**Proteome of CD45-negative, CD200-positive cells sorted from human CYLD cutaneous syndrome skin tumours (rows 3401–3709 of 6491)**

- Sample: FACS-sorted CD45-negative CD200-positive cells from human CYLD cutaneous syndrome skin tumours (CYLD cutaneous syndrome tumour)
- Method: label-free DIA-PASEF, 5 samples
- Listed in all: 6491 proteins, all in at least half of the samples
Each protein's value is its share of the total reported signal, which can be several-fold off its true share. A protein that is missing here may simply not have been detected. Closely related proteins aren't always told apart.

- RTKN – Rhotekin	33 ppm
- NKRF – NF-kappa-B-repressing factor	33 ppm
- IGBP1 – Immunoglobulin-binding protein 1	33 ppm
- CACNA2D1 – Voltage-dependent calcium channel subunit alpha-2/delta-1	33 ppm
- ASF1A – Histone chaperone ASF1A	33 ppm
- CDK2 – Cyclin-dependent kinase 2	33 ppm
- TFE3 – Transcription factor E3	33 ppm
- NOL7 – U3 small nucleolar RNA-associated protein NOL7	33 ppm
- DPF2 – Zinc finger protein ubi-d4	33 ppm
- C8orf33 – UPF0488 protein C8orf33	33 ppm
- CEP120 – Centrosomal protein of 120 kDa	33 ppm
- HAGH – Hydroxyacylglutathione hydrolase, mitochondrial	33 ppm
- AAMDC – Mth938 domain-containing protein	33 ppm
- TTC21B – Tetratricopeptide repeat protein 21B	33 ppm
- IFT140 – Intraflagellar transport protein 140 homolog	33 ppm
- TRAF2 – TNF receptor-associated factor 2	33 ppm
- AP3M1 – AP-3 complex subunit mu-1	33 ppm
- HTATIP2 – Protein HTATIP2	33 ppm
- IQSEC1 – IQ motif and SEC7 domain-containing protein 1	33 ppm
- RAI14 – Ankycorbin	33 ppm
- DCTD – Deoxycytidylate deaminase	33 ppm
- POP1 – Ribonucleases P/MRP protein subunit POP1	33 ppm
- CEP170 – Centrosomal protein of 170 kDa	32 ppm
- XRN1 – 5'-3' exoribonuclease 1	32 ppm
- BTN3A3 – Butyrophilin subfamily 3 member A3	32 ppm
- HTT – Huntingtin	32 ppm
- DDX51 – ATP-dependent RNA helicase DDX51	32 ppm
- FAM83H – Protein FAM83H	32 ppm
- TPSB2/TPSAB1 – Tryptase beta-2	32 ppm
- HTD2 – Hydroxyacyl-thioester dehydratase type 2, mitochondrial	32 ppm
- DIAPH2 – Protein diaphanous homolog 2	32 ppm
- C19orf53 – Leydig cell tumor 10 kDa protein homolog	32 ppm
- LRRFIP1 – Leucine-rich repeat flightless-interacting protein 1	32 ppm
- FNTB – Protein farnesyltransferase subunit beta	32 ppm
- SP100 – Nuclear autoantigen Sp-100	32 ppm
- ZFAND1 – AN1-type zinc finger protein 1	32 ppm
- TRMT2A – tRNA (uracil-5-)-methyltransferase homolog A	32 ppm
- MTPAP – Poly(A) RNA polymerase, mitochondrial	32 ppm
- ZBTB33 – Transcriptional regulator Kaiso	32 ppm
- MAX – Protein max	32 ppm
- QNG1 – Queuosine 5'-phosphate N-glycosylase/hydrolase	32 ppm
- TMEM106B – Transmembrane protein 106B	32 ppm
- MRPL44 – Large ribosomal subunit protein mL44	32 ppm
- SIRT5 – NAD-dependent protein deacylase sirtuin-5, mitochondrial	32 ppm
- FAM3C – Protein FAM3C	32 ppm
- CTR9 – RNA polymerase-associated protein CTR9 homolog	32 ppm
- SCAI – Protein SCAI	32 ppm
- FCF1 – rRNA-processing protein FCF1 homolog	32 ppm
- L3MBTL3 – Lethal(3)malignant brain tumor-like protein 3	32 ppm
- PPIL4 – Peptidyl-prolyl cis-trans isomerase-like 4	32 ppm
- PARP2 – Poly [ADP-ribose] polymerase 2	32 ppm
- HAAO – 3-hydroxyanthranilate 3,4-dioxygenase	32 ppm
- SRP72 – Signal recognition particle subunit SRP72	32 ppm
- NEDD8 – Ubiquitin-like protein NEDD8	32 ppm
- TFB1M – Dimethyladenosine transferase 1, mitochondrial	32 ppm
- POM121 – Nuclear envelope pore membrane protein POM 121	32 ppm
- RBM34 – RNA-binding protein 34	32 ppm
- SLC35E1 – Solute carrier family 35 member E1	32 ppm
- RABAC1 – Prenylated Rab acceptor protein 1	32 ppm
- BAG5 – BAG family molecular chaperone regulator 5	32 ppm
- TMT1B – Thiol S-methyltransferase TMT1B	32 ppm
- RTN4IP1 – NAD(P)H oxidoreductase RTN4IP1, mitochondrial	32 ppm
- PYM1 – Partner of Y14 and mago	32 ppm
- RBM5 – RNA-binding protein 5	32 ppm
- DHX35 – Probable ATP-dependent RNA helicase DHX35	32 ppm
- ARHGEF7 – Rho guanine nucleotide exchange factor 7	32 ppm
- MFGE8 – Lactadherin	32 ppm
- GSDMD – Gasdermin-D	32 ppm
- MRPL14 – Large ribosomal subunit protein uL14m	32 ppm
- TAF5 – Transcription initiation factor TFIID subunit 5	32 ppm
- ADAM17 – Disintegrin and metalloproteinase domain-containing protein 17	32 ppm
- FHIT – Bis(5'-adenosyl)-triphosphatase	32 ppm
- CHP1 – Calcineurin B homologous protein 1	32 ppm
- C2orf49 – Ashwin	32 ppm
- SERPINE2 – Glia-derived nexin	32 ppm
- HECA – Headcase protein homolog	32 ppm
- SRPK2 – SRSF protein kinase 2	32 ppm
- UTP4 – U3 small nucleolar RNA-associated protein 4 homolog	32 ppm
- CARM1 – Histone-arginine methyltransferase CARM1	32 ppm
- NSMCE4A – Non-structural maintenance of chromosomes element 4 homolog A	32 ppm
- IRF2 – Interferon regulatory factor 2	32 ppm
- ATL1 – Atlastin-1	32 ppm
- ABCB10 – ATP-binding cassette sub-family B member 10, mitochondrial	32 ppm
- PLCH2 – 1-phosphatidylinositol 4,5-bisphosphate phosphodiesterase eta-2	31 ppm
- MT-ND5 – NADH-ubiquinone oxidoreductase chain 5	31 ppm
- LMCD1 – LIM and cysteine-rich domains protein 1	31 ppm
- HPF1 – Histone PARylation factor 1	31 ppm
- SLC39A14 – Metal cation symporter ZIP14	31 ppm
- FAM114A1 – Protein NOXP20	31 ppm
- DCAF8 – DDB1- and CUL4-associated factor 8	31 ppm
- MED16 – Mediator of RNA polymerase II transcription subunit 16	31 ppm
- RBM19 – Probable RNA-binding protein 19	31 ppm
- AGAP3 – Arf-GAP with GTPase, ANK repeat and PH domain-containing protein 3	31 ppm
- RPS6KA3 – Ribosomal protein S6 kinase alpha-3	31 ppm
- ZNF687 – Zinc finger protein 687	31 ppm
- BST1 – ADP-ribosyl cyclase/cyclic ADP-ribose hydrolase 2	31 ppm
- PCM1 – Pericentriolar material 1 protein	31 ppm
- POLR1A – DNA-directed RNA polymerase I subunit RPA1	31 ppm
- PLEKHF1 – Pleckstrin homology domain-containing family F member 1	31 ppm
- DNAJC13 – DnaJ homolog subfamily C member 13	31 ppm
- CTSG – Cathepsin G	31 ppm
- EHMT2 – Histone-lysine N-methyltransferase EHMT2	31 ppm
- COL18A1 – Collagen alpha-1(XVIII) chain	31 ppm
- SAP30BP – SAP30-binding protein	31 ppm
- NSA2 – Ribosome biogenesis protein NSA2 homolog	31 ppm
- GTPBP6 – Putative GTP-binding protein 6	31 ppm
- TM9SF1 – Transmembrane 9 superfamily member 1	31 ppm
- INTS5 – Integrator complex subunit 5	31 ppm
- CTDSPL2 – CTD small phosphatase-like protein 2	31 ppm
- EIF5B – Eukaryotic translation initiation factor 5B	31 ppm
- PYCR1 – Pyrroline-5-carboxylate reductase 1, mitochondrial	31 ppm
- SDF2 – Stromal cell-derived factor 2	31 ppm
- NDUFB7 – NADH dehydrogenase [ubiquinone] 1 beta subcomplex subunit 7	31 ppm
- ZFP91 – E3 ubiquitin-protein ligase ZFP91	31 ppm
- VMA12 – Vacuolar ATPase assembly protein VMA12	31 ppm
- PRKAR2B – cAMP-dependent protein kinase type II-beta regulatory subunit	31 ppm
- RBM33 – RNA-binding protein 33	31 ppm
- EPHB3 – Ephrin type-B receptor 3	31 ppm
- TTC14 – Tetratricopeptide repeat protein 14	31 ppm
- MTPN – Myotrophin	31 ppm
- EPS15L1 – Epidermal growth factor receptor substrate 15-like 1	31 ppm
- CENPB – Major centromere autoantigen B	31 ppm
- TMA7 – Translation machinery-associated protein 7	31 ppm
- RETSAT – All-trans-retinol 13,14-reductase	31 ppm
- KRT19 – Keratin, type I cytoskeletal 19	31 ppm
- APPL2 – DCC-interacting protein 13-beta	31 ppm
- ARHGEF2 – Rho guanine nucleotide exchange factor 2	31 ppm
- TBC1D5 – TBC1 domain family member 5	31 ppm
- DCTN3 – Dynactin subunit 3	31 ppm
- UBE2L6 – Ubiquitin/ISG15-conjugating enzyme E2 L6	31 ppm
- GNL2 – Nucleolar GTP-binding protein 2	31 ppm
- RAB6B – Ras-related protein Rab-6B	31 ppm
- SCRN1 – Secernin-1	31 ppm
- CGNL1 – Cingulin-like protein 1	31 ppm
- KANK1 – KN motif and ankyrin repeat domain-containing protein 1	31 ppm
- PTPN2 – Tyrosine-protein phosphatase non-receptor type 2	31 ppm
- CWF19L1 – CWF19-like protein 1	31 ppm
- COQ3 – Ubiquinone biosynthesis O-methyltransferase, mitochondrial	31 ppm
- TMEM87A – Transmembrane protein 87A	31 ppm
- HECTD3 – E3 ubiquitin-protein ligase HECTD3	31 ppm
- ERAL1 – GTPase Era, mitochondrial	31 ppm
- EXOC8 – Exocyst complex component 8	31 ppm
- RBM4 – RNA-binding protein 4	31 ppm
- WASHC4 – WASH complex subunit 4	31 ppm
- STARD7 – StAR-related lipid transfer protein 7, mitochondrial	31 ppm
- TAPBPL – Tapasin-related protein	31 ppm
- ZNF462 – Zinc finger protein 462	31 ppm
- NCOR1 – Nuclear receptor corepressor 1	31 ppm
- GNAZ – Guanine nucleotide-binding protein G(z) subunit alpha	31 ppm
- NTHL1 – Endonuclease III-like protein 1	31 ppm
- FRG1 – Protein FRG1	31 ppm
- MINK1 – Misshapen-like kinase 1	31 ppm
- BAG1 – BAG family molecular chaperone regulator 1	31 ppm
- ENO2 – Gamma-enolase	31 ppm
- ACOX2 – Peroxisomal acyl-coenzyme A oxidase 2	31 ppm
- LSM12 – Protein LSM12	31 ppm
- PMM2 – Phosphomannomutase 2	31 ppm
- UBE2K – Ubiquitin-conjugating enzyme E2 K	31 ppm
- TOR1AIP2 – Torsin-1A-interacting protein 2	31 ppm
- PPP4R3B/PPP4R3A – Serine/threonine-protein phosphatase 4 regulatory subunit 3B	31 ppm
- SLFN5 – Schlafen family member 5	31 ppm
- METTL3 – N(6)-adenosine-methyltransferase catalytic subunit METTL3	31 ppm
- TTR – Transthyretin	31 ppm
- CCDC51 – Mitochondrial potassium channel	31 ppm
- RPP38 – Ribonuclease P protein subunit p38	31 ppm
- YJU2 – Splicing factor YJU2	31 ppm
- SLC25A25 – Mitochondrial adenyl nucleotide antiporter SLC25A25	31 ppm
- SAT2 – Thialysine N-epsilon-acetyltransferase	31 ppm
- STX8 – Syntaxin-8	30 ppm
- AKR1C2/AKR1C1 – Aldo-keto reductase family 1 member C2	30 ppm
- DDX19B – ATP-dependent RNA helicase DDX19B	30 ppm
- ATG4B – Cysteine protease ATG4B	30 ppm
- ELF1 – ETS-related transcription factor Elf-1	30 ppm
- NRBP2 – Nuclear receptor-binding protein 2	30 ppm
- SWAP70 – Switch-associated protein 70	30 ppm
- MIA3 – Transport and Golgi organization protein 1 homolog	30 ppm
- MCMBP – Mini-chromosome maintenance complex-binding protein	30 ppm
- MIA2 – Melanoma inhibitory activity protein 2	30 ppm
- EMC4 – ER membrane protein complex subunit 4	30 ppm
- COPS7A – COP9 signalosome complex subunit 7a	30 ppm
- NUCB2 – Nucleobindin-2	30 ppm
- RBM27 – RNA-binding protein 27	30 ppm
- CSNK1G2 – Casein kinase I isoform gamma-2	30 ppm
- RPP40 – Ribonuclease P protein subunit p40	30 ppm
- PAIP1 – Polyadenylate-binding protein-interacting protein 1	30 ppm
- DTNB – Dystrobrevin beta	30 ppm
- RNF167 – E3 ubiquitin-protein ligase RNF167	30 ppm
- MAPK13 – Mitogen-activated protein kinase 13	30 ppm
- TMEM165 – Putative divalent cation/proton antiporter TMEM165	30 ppm
- LIG1 – DNA ligase 1	30 ppm
- PCID2 – PCI domain-containing protein 2	30 ppm
- TUBGCP3 – Gamma-tubulin complex component 3	30 ppm
- ENDOG – Endonuclease G, mitochondrial	30 ppm
- MRPL2 – Large ribosomal subunit protein uL2m	30 ppm
- FOXP4 – Forkhead box protein P4	30 ppm
- DGKZ – Diacylglycerol kinase zeta	30 ppm
- TRMT1 – tRNA (guanine(26)-N(2))-dimethyltransferase	30 ppm
- EP300 – Histone acetyltransferase p300	30 ppm
- BAK1 – Bcl-2 homologous antagonist/killer	30 ppm
- SLK – STE20-like serine/threonine-protein kinase	30 ppm
- GATC – Glutamyl-tRNA(Gln) amidotransferase subunit C, mitochondrial	30 ppm
- ABRAXAS2 – BRISC complex subunit Abraxas 2	30 ppm
- COG6 – Conserved oligomeric Golgi complex subunit 6	30 ppm
- KRT78 – Keratin, type II cytoskeletal 78	30 ppm
- NGDN – Neuroguidin	30 ppm
- GOLGB1 – Golgin subfamily B member 1	30 ppm
- MRPL35 – Large ribosomal subunit protein bL35m	30 ppm
- MRPL30 – Large ribosomal subunit protein uL30m	30 ppm
- HSF1 – Heat shock factor protein 1	30 ppm
- RREB1 – Ras-responsive element-binding protein 1	30 ppm
- PPIL2 – RING-type E3 ubiquitin-protein ligase PPIL2	30 ppm
- WDR13 – WD repeat-containing protein 13	30 ppm
- C11orf68 – UPF0696 protein C11orf68	30 ppm
- TBCC – Tubulin-specific chaperone C	30 ppm
- PSMG2 – Proteasome assembly chaperone 2	30 ppm
- AKAP1 – A-kinase anchor protein 1, mitochondrial	30 ppm
- DSC3 – Desmocollin-3	30 ppm
- OSTF1 – Osteoclast-stimulating factor 1	30 ppm
- GLT8D1 – Glycosyltransferase 8 domain-containing protein 1	30 ppm
- DHRS13 – Dehydrogenase/reductase SDR family member 13	30 ppm
- NME7 – Nucleoside diphosphate kinase homolog 7	30 ppm
- OXR1 – Oxidation resistance protein 1	30 ppm
- ERAP2 – Endoplasmic reticulum aminopeptidase 2	30 ppm
- THG1L – Probable tRNA(His) guanylyltransferase	30 ppm
- COG5 – Conserved oligomeric Golgi complex subunit 5	30 ppm
- AATF – Protein AATF	30 ppm
- SLC25A51 – Mitochondrial nicotinamide adenine dinucleotide transporter SLC25A51	30 ppm
- GSK3B – Glycogen synthase kinase-3 beta	30 ppm
- DCP1A – mRNA-decapping enzyme 1A	30 ppm
- DVL2 – Segment polarity protein dishevelled homolog DVL-2	30 ppm
- SMARCD1 – SWI/SNF-related matrix-associated actin-dependent regulator of chromatin subfamily D member 1	30 ppm
- PPFIBP1 – Liprin-beta-1	30 ppm
- RGN – Regucalcin	30 ppm
- HMBOX1 – Homeobox-containing protein 1	30 ppm
- FNTA – Protein farnesyltransferase/geranylgeranyltransferase type-1 subunit alpha	30 ppm
- SDHC – Succinate dehydrogenase cytochrome b560 subunit, mitochondrial	30 ppm
- TUBB3 – Tubulin beta-3 chain	30 ppm
- SMC5 – Structural maintenance of chromosomes protein 5	30 ppm
- WDR75 – WD repeat-containing protein 75	30 ppm
- ORC3 – Origin recognition complex subunit 3	30 ppm
- IFIT3 – Interferon-induced protein with tetratricopeptide repeats 3	30 ppm
- QTRT2 – Queuine tRNA-ribosyltransferase accessory subunit 2	30 ppm
- EML3 – Echinoderm microtubule-associated protein-like 3	30 ppm
- URB2 – Unhealthy ribosome biogenesis protein 2 homolog	30 ppm
- GJA1 – Gap junction alpha-1 protein	29 ppm
- SLFN11 – Schlafen family member 11	29 ppm
- MRPL27 – Large ribosomal subunit protein bL27m	29 ppm
- OGFRL1 – Opioid growth factor receptor-like protein 1	29 ppm
- CCDC90B – Coiled-coil domain-containing protein 90B, mitochondrial	29 ppm
- BRAT1 – Integrator complex assembly factor BRAT1	29 ppm
- GTPBP3 – 5-taurinomethyluridine-[tRNA] synthase subunit GTPB3, mitochondrial	29 ppm
- FMR1 – Fragile X messenger ribonucleoprotein 1	29 ppm
- MTMR2 – Phosphatidylinositol-3,5-bisphosphate 3-phosphatase MTMR2	29 ppm
- ARL2BP – ADP-ribosylation factor-like protein 2-binding protein	29 ppm
- GTF2H2/GTF2H2C – General transcription factor IIH subunit 2	29 ppm
- STAM – Signal transducing adapter molecule 1	29 ppm
- COG3 – Conserved oligomeric Golgi complex subunit 3	29 ppm
- NSUN4 – 5-cytosine rRNA methyltransferase NSUN4	29 ppm
- WDR48 – WD repeat-containing protein 48	29 ppm
- MGP – Matrix Gla protein	29 ppm
- FNBP1L – Formin-binding protein 1-like	29 ppm
- ZNF668 – Zinc finger protein 668	29 ppm
- VPS53 – Vacuolar protein sorting-associated protein 53 homolog	29 ppm
- TOM1 – Target of Myb1 membrane trafficking protein	29 ppm
- RBM7 – RNA-binding protein 7	29 ppm
- MBD3 – Methyl-CpG-binding domain protein 3	29 ppm
- LAMA3 – Laminin subunit alpha-3	29 ppm
- AIMP2 – Aminoacyl tRNA synthase complex-interacting multifunctional protein 2	29 ppm
- ICMT – Protein-S-isoprenylcysteine O-methyltransferase	29 ppm
- ROCK1 – Rho-associated protein kinase 1	29 ppm
- COX20 – Cytochrome c oxidase assembly protein COX20, mitochondrial	29 ppm
- OPTN – Optineurin	29 ppm
- UBXN1 – UBX domain-containing protein 1	29 ppm
- ENO3 – Beta-enolase	29 ppm
- BRCC3 – Lys-63-specific deubiquitinase BRCC36	29 ppm
- CAB39 – Calcium-binding protein 39	29 ppm
- SPTBN2 – Spectrin beta chain, non-erythrocytic 2	29 ppm
- ARMC8 – Armadillo repeat-containing protein 8	29 ppm
- AP3D1 – AP-3 complex subunit delta-1	29 ppm
- COX15 – Heme A synthase COX15	29 ppm
- RRP8 – Ribosomal RNA-processing protein 8	29 ppm
- PPP1R10 – Serine/threonine-protein phosphatase 1 regulatory subunit 10	29 ppm
- PCMTD1 – Protein-L-isoaspartate O-methyltransferase domain-containing protein 1	29 ppm
- GOLM1 – Golgi membrane protein 1	29 ppm
- AAR2 – Protein AAR2 homolog	29 ppm
- GNE – Bifunctional UDP-N-acetylglucosamine 2-epimerase/N-acetylmannosamine kinase	29 ppm
- NHLRC3 – NHL repeat-containing protein 3	29 ppm
- UBFD1 – Ubiquitin domain-containing protein UBFD1	29 ppm
- SLC25A29 – Mitochondrial basic amino acids transporter	29 ppm
- TLN2 – Talin-2	29 ppm
- THAP12 – 52 kDa repressor of the inhibitor of the protein kinase	29 ppm
- GEMIN5 – Gem-associated protein 5	29 ppm
- POU2F1 – POU domain, class 2, transcription factor 1	29 ppm
- MINPP1 – Multiple inositol polyphosphate phosphatase 1	29 ppm
- MTMR12 – Myotubularin-related protein 12	29 ppm
- GDE1 – Glycerophosphodiester phosphodiesterase 1	29 ppm
- NME6 – Nucleoside diphosphate kinase 6	29 ppm
- MRC2 – C-type mannose receptor 2	29 ppm
- HMG20B – SWI/SNF-related matrix-associated actin-dependent regulator of chromatin subfamily E member 1-related	29 ppm
- PIK3R4 – Phosphoinositide 3-kinase regulatory subunit 4	29 ppm
- PHAX – Phosphorylated adapter RNA export protein	29 ppm
- ANKMY2 – Ankyrin repeat and MYND domain-containing protein 2	29 ppm
- PPP4C – Serine/threonine-protein phosphatase 4 catalytic subunit	29 ppm
- TGM3 – Protein-glutamine gamma-glutamyltransferase E	29 ppm
- DIDO1 – Death-inducer obliterator 1	29 ppm
- MRPS12 – Small ribosomal subunit protein uS12m	29 ppm
- ALG9 – Alpha-1,2-mannosyltransferase ALG9	29 ppm
- VTI1A – Vesicle transport through interaction with t-SNAREs homolog 1A	29 ppm
- PEX5 – Peroxisomal targeting signal 1 receptor	29 ppm